**Procyanidin B3**

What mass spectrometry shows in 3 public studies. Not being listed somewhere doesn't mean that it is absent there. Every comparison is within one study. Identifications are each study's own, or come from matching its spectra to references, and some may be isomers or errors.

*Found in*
- fruit (Eriobotrya japonica)  1 study
- old leaf (Malus domestica)  1 study
- young leaf (Malus domestica)  1 study
- old leaf (Malus domestica x Pyrus communis)  1 study
- young leaf (Malus domestica x Pyrus communis)  1 study
- fruit (Prunus armeniaca)  1 study
- old leaf (Pyrus communis)  1 study
- young leaf (Pyrus communis)  1 study